**BCAL0266 (Cytochrome c4) in Burkholderia cenocepacia [B4E5Z0]**

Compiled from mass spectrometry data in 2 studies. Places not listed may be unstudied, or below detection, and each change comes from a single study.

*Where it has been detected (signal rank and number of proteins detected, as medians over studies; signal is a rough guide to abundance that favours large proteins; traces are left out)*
cultured cells — no. 410 of 2200 (2 studies, 320 to 500)

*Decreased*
Burkholderia cenocepacia K56-2 whole cells grown in LB | pglL deletion vs wild type | 1.6x (n=5)
Burkholderia cenocepacia K56-2 whole cells grown in LB | OGC deletion vs wild type | 1.8x (n=5)
Burkholderia cenocepacia K56-2 whole cells grown in LB | pglL and OGC double deletion vs wild type | 1.6x (n=5)